## Proteins in human abdominal drain fluid on day 5 after gastrointestinal surgery without leakage [1-306 of 1226]

Abdominal drain fluid was collected on the fifth postoperative day from gastrointestinal surgery patients who had no anastomotic leak. Drains that are still in place by this day are usually removed soon after. Proteins were quantified by data-independent acquisition mass spectrometry.

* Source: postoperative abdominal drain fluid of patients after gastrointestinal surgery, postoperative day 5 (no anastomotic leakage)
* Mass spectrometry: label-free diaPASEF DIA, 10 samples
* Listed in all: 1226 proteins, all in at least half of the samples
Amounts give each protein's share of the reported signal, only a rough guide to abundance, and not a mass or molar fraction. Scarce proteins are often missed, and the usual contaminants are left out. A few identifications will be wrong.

| gene | protein | amount (ppm) | found in |
| --- | --- | --- | --- |
| ALB | Albumin | 51000 | 10/10 |
| IGKC | Immunoglobulin kappa constant | 50000 | 10/10 |
| HPX | Hemopexin | 40000 | 10/10 |
| IGHG1 | Immunoglobulin heavy constant gamma 1 | 39000 | 10/10 |
| SERPINA1 | Alpha-1-antitrypsin | 37000 | 10/10 |
| TF | Serotransferrin | 36000 | 10/10 |
| HP/HPR | Haptoglobin | 31000 | 10/10 |
| SERPINA3 | Alpha-1-antichymotrypsin | 30000 | 10/10 |
| FGB | Fibrinogen beta chain | 25000 | 10/10 |
| IGHG2 | Immunoglobulin heavy constant gamma 2 | 20000 | 10/10 |
| HBB | Hemoglobin subunit beta | 20000 | 10/10 |
| IGKV3-11 | Immunoglobulin kappa variable 3-11 | 18000 | 10/10 |
| C3 | Complement C3 | 16000 | 10/10 |
| IGHA1 | Immunoglobulin heavy constant alpha 1 | 16000 | 10/10 |
| IGLL5 | Immunoglobulin lambda-like polypeptide 5 | 13000 | 10/10 |
| A2M | Alpha-2-macroglobulin | 13000 | 10/10 |
| IGHM | Immunoglobulin heavy constant mu | 12000 | 10/10 |
| FGG | Fibrinogen gamma chain | 12000 | 10/10 |
| IGKV3-20 | Immunoglobulin kappa variable 3-20 | 12000 | 10/10 |
| FGA | Fibrinogen alpha chain | 11000 | 10/10 |
| KNG1 | Kininogen-1 | 11000 | 10/10 |
| SERPING1 | Plasma protease C1 inhibitor | 9800 | 10/10 |
| IGKV4-1 | Immunoglobulin kappa variable 4-1 | 9500 | 10/10 |
| DEFA1/DEFA3 | Neutrophil defensin 1 | 9200 | 10/10 |
| IGLC3 | Immunoglobulin lambda constant 3 | 8800 | 10/10 |
| VTN | Vitronectin | 8000 | 10/10 |
| GC | Vitamin D-binding protein | 7800 | 10/10 |
| A1BG | Alpha-1B-glycoprotein | 7700 | 10/10 |
| C4A/C4B | Complement C4-A | 7500 | 10/10 |
| ACTG2 | Actin, gamma-enteric smooth muscle | 6700 | 10/10 |
| ITIH2 | Inter-alpha-trypsin inhibitor heavy chain H2 | 6500 | 10/10 |
| SERPINC1 | Antithrombin-III | 6200 | 10/10 |
| ITIH4 | Inter-alpha-trypsin inhibitor heavy chain H4 | 6100 | 10/10 |
| ACTB/ACTG1 | Actin, cytoplasmic 1 | 6000 | 10/10 |
| CP | Ceruloplasmin | 5900 | 10/10 |
| H4C1 | Histone H4 | 5900 | 10/10 |
| IGKV3D-20 | Immunoglobulin kappa variable 3D-20 | 5800 | 10/10 |
| CFB | Complement factor B | 5700 | 10/10 |
| IGHG3 | Immunoglobulin heavy constant gamma 3 | 5500 | 10/10 |
| C4BPA | C4b-binding protein alpha chain | 5500 | 10/10 |
| CFH | Complement factor H | 5300 | 10/10 |
| AMBP | Protein AMBP | 5000 | 10/10 |
| TTR | Transthyretin | 5000 | 10/10 |
| C9 | Complement component C9 | 5000 | 10/10 |
| APOA1 | Apolipoprotein A-I | 5000 | 10/10 |
| HRG | Histidine-rich glycoprotein | 4700 | 10/10 |
| AHSG | Alpha-2-HS-glycoprotein | 4700 | 10/10 |
| PLG | Plasminogen | 4600 | 10/10 |
| SAA4 | Serum amyloid A-4 protein | 4500 | 10/10 |
| AZGP1 | Zinc-alpha-2-glycoprotein | 4400 | 10/10 |
| IGHV3OR16-9 | Immunoglobulin heavy variable 3/OR16-9 (non-functional) | 4400 | 10/10 |
| S100A8 | Protein S100-A8 | 4200 | 10/10 |
| IGHV6-1 | Immunoglobulin heavy variable 6-1 | 4200 | 10/10 |
| HBD | Hemoglobin subunit delta | 4100 | 10/10 |
| IGHV3-74 | Immunoglobulin heavy variable 3-74 | 4000 | 10/10 |
| APOB | Apolipoprotein B-100 | 4000 | 10/10 |
| IGHV4-39/IGHV4-34/IGHV4-38-2 | Immunoglobulin heavy variable 4-39 | 3700 | 10/10 |
| APOH | Beta-2-glycoprotein 1 | 3600 | 10/10 |
| IGHV3-23 | Immunoglobulin heavy variable 3-23 | 3600 | 10/10 |
| ORM1 | Alpha-1-acid glycoprotein 1 | 3500 | 10/10 |
| IGHG4 | Immunoglobulin heavy constant gamma 4 | 3500 | 10/10 |
| SERPIND1 | Heparin cofactor 2 | 3500 | 10/10 |
| GAPDH | Glyceraldehyde-3-phosphate dehydrogenase | 3300 | 10/10 |
| ITIH1 | Inter-alpha-trypsin inhibitor heavy chain H1 | 3100 | 10/10 |
| IGHA2 | Immunoglobulin heavy constant alpha 2 | 3100 | 10/10 |
| SERPINA6 | Corticosteroid-binding globulin | 2900 | 10/10 |
| F2 | Prothrombin | 2800 | 10/10 |
| CRP | C-reactive protein | 2700 | 10/10 |
| CD5L | CD5 antigen-like | 2700 | 10/10 |
| IGKV1-5 | Immunoglobulin kappa variable 1-5 | 2600 | 10/10 |
| C1QC | Complement C1q subcomponent subunit C | 2600 | 10/10 |
| AFM | Afamin | 2600 | 10/10 |
| JCHAIN | Immunoglobulin J chain | 2400 | 10/10 |
| F12 | Coagulation factor XII | 2400 | 10/10 |
| S100A9 | Protein S100-A9 | 2400 | 10/10 |
| POTEKP | Putative beta-actin-like protein 3 | 2300 | 10/10 |
| GSN | Gelsolin | 2300 | 10/10 |
| ORM2 | Alpha-1-acid glycoprotein 2 | 2300 | 10/10 |
| APOC1 | Apolipoprotein C-I | 2200 | 10/10 |
| SERPINF2 | Alpha-2-antiplasmin | 2200 | 10/10 |
| LYZ | Lysozyme C | 2100 | 10/10 |
| HBA1 | Hemoglobin subunit alpha | 2100 | 10/10 |
| APOE | Apolipoprotein E | 2100 | 10/10 |
| IGHV3-7 | Immunoglobulin heavy variable 3-7 | 2100 | 10/10 |
| PRTN3 | Myeloblastin | 2100 | 10/10 |
| C4B | Complement C4-B | 2000 | 10/10 |
| IGKV2-24 | Immunoglobulin kappa variable 2-24 | 2000 | 10/10 |
| CLU | Clusterin | 1900 | 10/10 |
| C5 | Complement C5 | 1900 | 10/10 |
| C1S | Complement C1s subcomponent | 1800 | 10/10 |
| AGT | Angiotensinogen | 1800 | 10/10 |
| PFN1 | Profilin-1 | 1800 | 10/10 |
| C1QB | Complement C1q subcomponent subunit B | 1700 | 10/10 |
| APCS | Serum amyloid P-component | 1700 | 10/10 |
| IGHV1OR15-1 | Immunoglobulin heavy variable 1/OR15-1 (non-functional) | 1700 | 10/10 |
| PON1 | Serum paraoxonase/arylesterase 1 | 1700 | 10/10 |
| IGLV1-51 | Immunoglobulin lambda variable 1-51 | 1600 | 10/10 |
| APOA4 | Apolipoprotein A-IV | 1600 | 10/10 |
| H2AC21 | Histone H2A type 2-B | 1600 | 10/10 |
| FN1 | Fibronectin | 1600 | 10/10 |
| LTF | Lactotransferrin | 1600 | 10/10 |
| RBP4 | Retinol-binding protein 4 | 1500 | 10/10 |
| IGHV3-64D | Immunoglobulin heavy variable 3-64D | 1500 | 10/10 |
| LUM | Lumican | 1500 | 10/10 |
| LCN2 | Neutrophil gelatinase-associated lipocalin | 1400 | 10/10 |
| ELANE | Neutrophil elastase | 1400 | 10/10 |
| IGHV3-49 | Immunoglobulin heavy variable 3-49 | 1400 | 10/10 |
| C8A | Complement component C8 alpha chain | 1400 | 10/10 |
| CFI | Complement factor I | 1300 | 10/10 |
| IGLV7-46/IGLV7-43 | Immunoglobulin lambda variable 7-46 | 1300 | 10/10 |
| A0A0G2JRQ6 | Ig-like domain-containing protein | 1300 | 10/10 |
| C1QA | Complement C1q subcomponent subunit A | 1300 | 10/10 |
| PLTP | Phospholipid transfer protein | 1200 | 10/10 |
| SERPINF1 | Pigment epithelium-derived factor | 1200 | 10/10 |
| CA1 | Carbonic anhydrase 1 | 1200 | 10/10 |
| APOD | Apolipoprotein D | 1200 | 10/10 |
| IGHV2-70D | Immunoglobulin heavy variable 2-70D | 1100 | 7/10 |
| RNASE3 | Eosinophil cationic protein | 1100 | 10/10 |
| PKM | Pyruvate kinase PKM | 1100 | 10/10 |
| C2 | Complement C2 | 1100 | 10/10 |
| IGKV3D-15 | Immunoglobulin kappa variable 3D-15 | 1000 | 10/10 |
| IGLL1 | Immunoglobulin lambda-like polypeptide 1 | 1000 | 10/10 |
| TIMP1 | Metalloproteinase inhibitor 1 | 1000 | 10/10 |
| IGLV1-44/IGLV1-47 | Immunoglobulin lambda variable 1-44 | 1000 | 10/10 |
| IGLV3-19 | Immunoglobulin lambda variable 3-19 | 990 | 10/10 |
| H2BC12/H2BC12L/H2BC5/… | Histone H2B type 1-K | 970 | 10/10 |
| C7 | Complement component C7 | 960 | 10/10 |
| FBLN1 | Fibulin-1 | 960 | 10/10 |
| PGLYRP2 | N-acetylmuramoyl-L-alanine amidase | 950 | 10/10 |
| APOL1 | Apolipoprotein L1 | 910 | 10/10 |
| AZU1 | Azurocidin | 890 | 10/10 |
| ITIH3 | Inter-alpha-trypsin inhibitor heavy chain H3 | 860 | 10/10 |
| LRG1 | Leucine-rich alpha-2-glycoprotein | 860 | 10/10 |
| KLKB1 | Plasma kallikrein | 850 | 10/10 |
| IGKV1D-33/IGKV1-33 | Immunoglobulin kappa variable 1D-33 | 850 | 10/10 |
| CPN2 | Carboxypeptidase N subunit 2 | 840 | 10/10 |
| C6 | Complement component C6 | 840 | 10/10 |
| IGHV3OR16-12 | Immunoglobulin heavy variable 3/OR16-12 (non-functional) | 830 | 10/10 |
| MPO | Myeloperoxidase | 810 | 10/10 |
| IGHV3-33 | Immunoglobulin heavy variable 3-33 | 800 | 10/10 |
| LCP1 | Plastin-2 | 780 | 10/10 |
| C8B | Complement component C8 beta chain | 780 | 10/10 |
| IGHV5-51 | Immunoglobulin heavy variable 5-51 | 770 | 10/10 |
| PROS1 | Vitamin K-dependent protein S | 770 | 10/10 |
| FCN3 | Ficolin-3 | 770 | 10/10 |
| IGHV3-38 | Probable non-functional immunoglobulin heavy variable 3-38 | 740 | 10/10 |
| LDHA | L-lactate dehydrogenase A chain | 740 | 10/10 |
| H1-4/H1-2 | Histone H1.4 | 730 | 10/10 |
| IGLV1-40 | Immunoglobulin lambda variable 1-40 | 730 | 10/10 |
| COL1A1 | Collagen alpha-1(I) chain | 720 | 10/10 |
| PPIA | Peptidyl-prolyl cis-trans isomerase A | 720 | 10/10 |
| PRDX2 | Peroxiredoxin-2 | 710 | 10/10 |
| TGFBI | Transforming growth factor-beta-induced protein ig-h3 | 710 | 10/10 |
| EFEMP1 | EGF-containing fibulin-like extracellular matrix protein 1 | 700 | 10/10 |
| CAMP | Cathelicidin antimicrobial peptide | 690 | 10/10 |
| C1R | Complement C1r subcomponent | 690 | 10/10 |
| SERPINA4 | Kallistatin | 680 | 10/10 |
| IGLV9-49 | Immunoglobulin lambda variable 9-49 | 680 | 10/10 |
| CFHR1 | Complement factor H-related protein 1 | 680 | 10/10 |
| SERPINA7 | Thyroxine-binding globulin | 640 | 10/10 |
| HABP2 | Factor VII-activating protease | 630 | 10/10 |
| LBP | Lipopolysaccharide-binding protein | 630 | 10/10 |
| CPN1 | Carboxypeptidase N catalytic chain | 620 | 10/10 |
| ENO1 | Alpha-enolase | 610 | 10/10 |
| PON3 | Serum paraoxonase/lactonase 3 | 600 | 10/10 |
| GPX3 | Glutathione peroxidase 3 | 600 | 10/10 |
| GPI | Glucose-6-phosphate isomerase | 590 | 10/10 |
| CLEC3B | Tetranectin | 590 | 10/10 |
| TKT | Transketolase | 590 | 10/10 |
| H3-7 | Histone H3-7 | 590 | 10/10 |
| ALDOA | Fructose-bisphosphate aldolase A | 580 | 10/10 |
| CORO1A | Coronin-1A | 580 | 10/10 |
| COL3A1 | Collagen alpha-1(III) chain | 580 | 10/10 |
| IGLV8-61 | Immunoglobulin lambda variable 8-61 | 580 | 10/10 |
| CST3 | Cystatin-C | 570 | 10/10 |
| HPR | Haptoglobin-related protein | 560 | 10/10 |
| H2AC4/H2AC11/H2AC7/… | Histone H2A type 1-B/E | 560 | 10/10 |
| CLC | Galectin-10 | 550 | 10/10 |
| RNASE2 | Non-secretory ribonuclease | 550 | 10/10 |
| IGHV3-9 | Immunoglobulin heavy variable 3-9 | 550 | 10/10 |
| ECM1 | Extracellular matrix protein 1 | 550 | 10/10 |
| S100A6 | Protein S100-A6 | 550 | 9/10 |
| CTSG | Cathepsin G | 540 | 10/10 |
| IGHV3-72 | Immunoglobulin heavy variable 3-72 | 540 | 10/10 |
| IGKV1-17 | Immunoglobulin kappa variable 1-17 | 530 | 10/10 |
| IGHV5-10-1 | Immunoglobulin heavy variable 5-10-1 | 530 | 7/10 |
| CAT | Catalase | 530 | 10/10 |
| PGD | 6-phosphogluconate dehydrogenase, decarboxylating | 520 | 10/10 |
| CD14 | Monocyte differentiation antigen CD14 | 510 | 10/10 |
| C8G | Complement component C8 gamma chain | 510 | 10/10 |
| HSPA8 | Heat shock cognate 71 kDa protein | 480 | 10/10 |
| COL1A2 | Collagen alpha-2(I) chain | 480 | 10/10 |
| H1-5 | Histone H1.5 | 470 | 10/10 |
| IGFALS | Insulin-like growth factor-binding protein complex acid labile subunit | 470 | 10/10 |
| SELENOP | Selenoprotein P | 460 | 10/10 |
| CA2 | Carbonic anhydrase 2 | 450 | 10/10 |
| IGHV3-15 | Immunoglobulin heavy variable 3-15 | 450 | 10/10 |
| RUVBL2 | RuvB-like 2 | 440 | 7/10 |
| CFD | Complement factor D | 430 | 10/10 |
| IGKV2-28/IGKV2D-28 | Immunoglobulin kappa variable 2-28 | 430 | 10/10 |
| MMP9 | Matrix metalloproteinase-9 | 420 | 10/10 |
| YWHAZ | 14-3-3 protein zeta/delta | 420 | 10/10 |
| APOM | Apolipoprotein M | 410 | 10/10 |
| IGHV2-26 | Immunoglobulin heavy variable 2-26 | 400 | 10/10 |
| ARHGDIB | Rho GDP-dissociation inhibitor 2 | 400 | 10/10 |
| IGHV3-64 | Immunoglobulin heavy variable 3-64 | 400 | 10/10 |
| IGHV1-2 | Immunoglobulin heavy variable 1-2 | 390 | 10/10 |
| APOC3 | Apolipoprotein C-III | 380 | 10/10 |
| QSOX1 | Sulfhydryl oxidase 1 | 380 | 10/10 |
| PGK1 | Phosphoglycerate kinase 1 | 380 | 10/10 |
| ATRN | Attractin | 380 | 10/10 |
| CPB2 | Carboxypeptidase B2 | 380 | 10/10 |
| IGHV3-13 | Immunoglobulin heavy variable 3-13 | 380 | 10/10 |
| CFL1 | Cofilin-1 | 380 | 10/10 |
| EEF1A1/EEF1A2/EEF1A1P5 | Elongation factor 1-alpha 1 | 370 | 10/10 |
| CFP | Properdin | 370 | 10/10 |
| RAC2 | Ras-related C3 botulinum toxin substrate 2 | 360 | 10/10 |
| ITGB2 | Integrin beta-2 | 360 | 9/10 |
| EPX | Eosinophil peroxidase | 360 | 10/10 |
| MSN | Moesin | 350 | 10/10 |
| SERPINB1 | Leukocyte elastase inhibitor | 350 | 10/10 |
| PRDX6 | Peroxiredoxin-6 | 350 | 10/10 |
| F9 | Coagulation factor IX | 350 | 10/10 |
| LGALS3BP | Galectin-3-binding protein | 340 | 10/10 |
| IGLV2-18 | Immunoglobulin lambda variable 2-18 | 340 | 10/10 |
| SHBG | Sex hormone-binding globulin | 330 | 10/10 |
| APOA2 | Apolipoprotein A-II | 330 | 10/10 |
| ARPC5 | Actin-related protein 2/3 complex subunit 5 | 320 | 10/10 |
| PCOLCE | Procollagen C-endopeptidase enhancer 1 | 310 | 10/10 |
| C1RL | Complement C1r subcomponent-like protein | 310 | 10/10 |
| IGLV2-23 | Immunoglobulin lambda variable 2-23 | 310 | 7/10 |
| CFHR2 | Complement factor H-related protein 2 | 310 | 9/10 |
| TALDO1 | Transaldolase | 300 | 10/10 |
| PGLYRP1 | Peptidoglycan recognition protein 1 | 300 | 9/10 |
| PRG2 | Bone marrow proteoglycan | 300 | 10/10 |
| ADIPOQ | Adiponectin | 300 | 10/10 |
| TPI1 | Triosephosphate isomerase | 300 | 10/10 |
| SLC4A1 | Band 3 anion transport protein | 290 | 10/10 |
| LYVE1 | Lymphatic vessel endothelial hyaluronic acid receptor 1 | 290 | 10/10 |
| SAA1/SAA2 | Serum amyloid A-1 protein | 290 | 9/10 |
| PRG4 | Proteoglycan 4 | 290 | 10/10 |
| IGHV3-43 | Immunoglobulin heavy variable 3-43 | 290 | 9/10 |
| IGLV3-21 | Immunoglobulin lambda variable 3-21 | 290 | 10/10 |
| CAP1 | Adenylyl cyclase-associated protein 1 | 290 | 10/10 |
| RHOA | Transforming protein RhoA | 280 | 10/10 |
| HBG2 | Hemoglobin subunit gamma-2 | 280 | 10/10 |
| ACTR2 | Actin-related protein 2 | 270 | 10/10 |
| MNDA | Myeloid cell nuclear differentiation antigen | 270 | 10/10 |
| IGHV4-28 | Immunoglobulin heavy variable 4-28 | 270 | 10/10 |
| F10 | Coagulation factor X | 270 | 10/10 |
| MMP8 | Neutrophil collagenase | 270 | 10/10 |
| VIM | Vimentin | 270 | 10/10 |
| HSPA1A/HSPA1B | Heat shock 70 kDa protein 1A | 260 | 10/10 |
| FETUB | Fetuin-B | 260 | 10/10 |
| IGLV3-16/IGLV3-10 | Immunoglobulin lambda variable 3-16 | 260 | 10/10 |
| GSTP1 | Glutathione S-transferase P | 260 | 10/10 |
| BCHE | Cholinesterase | 260 | 10/10 |
| IGLV2-33 | Probable non-functional immunoglobulin lambda variable 2-33 | 250 | 10/10 |
| SERPINA10 | Protein Z-dependent protease inhibitor | 250 | 10/10 |
| GPLD1 | Phosphatidylinositol-glycan-specific phospholipase D | 250 | 10/10 |
| HNRNPAB | Heterogeneous nuclear ribonucleoprotein A/B | 250 | 5/10 |
| C4BPB | C4b-binding protein beta chain | 250 | 10/10 |
| ARF3/ARF1 | ADP-ribosylation factor 3 | 250 | 10/10 |
| IGKV6-21 | Immunoglobulin kappa variable 6-21 | 250 | 10/10 |
| LDHB | L-lactate dehydrogenase B chain | 240 | 10/10 |
| PRDX5 | Peroxiredoxin-5, mitochondrial | 230 | 9/10 |
| ANXA1 | Annexin A1 | 230 | 10/10 |
| F13B | Coagulation factor XIII B chain | 230 | 10/10 |
| CTSB | Cathepsin B | 220 | 10/10 |
| FCGBP | IgGFc-binding protein | 220 | 10/10 |
| ARPC4 | Actin-related protein 2/3 complex subunit 4 | 220 | 10/10 |
| VCAN | Versican core protein | 220 | 10/10 |
| IGHD | Immunoglobulin heavy constant delta | 220 | 9/10 |
| F11 | Coagulation factor XI | 220 | 10/10 |
| IGLV3-9 | Immunoglobulin lambda variable 3-9 | 220 | 10/10 |
| S100A4 | Protein S100-A4 | 220 | 10/10 |
| ARPC2 | Actin-related protein 2/3 complex subunit 2 | 210 | 10/10 |
| SOD3 | Extracellular superoxide dismutase [Cu-Zn] | 210 | 10/10 |
| UBB/UBC/RPS27A/… | Polyubiquitin-B | 210 | 10/10 |
| MIF | Macrophage migration inhibitory factor | 210 | 10/10 |
| HBG1/HBG2 | Hemoglobin subunit gamma-1 | 210 | 10/10 |
| BTD | Biotinidase | 210 | 10/10 |
| CD163 | Scavenger receptor cysteine-rich type 1 protein M130 | 210 | 10/10 |
| SH3BGRL3 | SH3 domain-binding glutamic acid-rich-like protein 3 | 210 | 10/10 |
| GSTO1 | Glutathione S-transferase omega-1 | 210 | 10/10 |
| B2M | Beta-2-microglobulin | 210 | 10/10 |
| CLIC1 | Chloride intracellular channel protein 1 | 210 | 10/10 |
| CFHR4 | Complement factor H-related protein 4 | 200 | 10/10 |
| YWHAB | 14-3-3 protein beta/alpha | 200 | 10/10 |
| COL6A3 | Collagen alpha-3(VI) chain | 200 | 10/10 |
| LPA | Apolipoprotein(a) | 200 | 10/10 |
| WDR1 | WD repeat-containing protein 1 | 200 | 10/10 |
| IGHV1-18 | Immunoglobulin heavy variable 1-18 | 200 | 10/10 |
| HSP90AB1 | Heat shock protein HSP 90-beta | 200 | 10/10 |
| MBL2 | Mannose-binding protein C | 200 | 10/10 |
| SERPINA5 | Plasma serine protease inhibitor | 200 | 10/10 |
| FLNA | Filamin-A | 190 | 10/10 |
| TXN | Thioredoxin | 190 | 10/10 |
| APOC4 | Apolipoprotein C-IV | 190 | 10/10 |
| GCA | Grancalcin | 190 | 9/10 |
| VWF | von Willebrand factor | 190 | 10/10 |
| CFHR3/CFHR4 | Complement factor H-related protein 3 | 190 | 8/10 |
| TNC | Tenascin | 190 | 10/10 |
| MYH9 | Myosin-9 | 190 | 10/10 |
| CFHR5 | Complement factor H-related protein 5 | 190 | 9/10 |
| IGKV1-39/IGKV1D-39 | Immunoglobulin kappa variable 1-39 | 190 | 10/10 |

The leading proteins are plasma proteins such as albumin, immunoglobulins, hemopexin, serpins and haptoglobin. Hemoglobin ranks below where it stood in early drain fluid.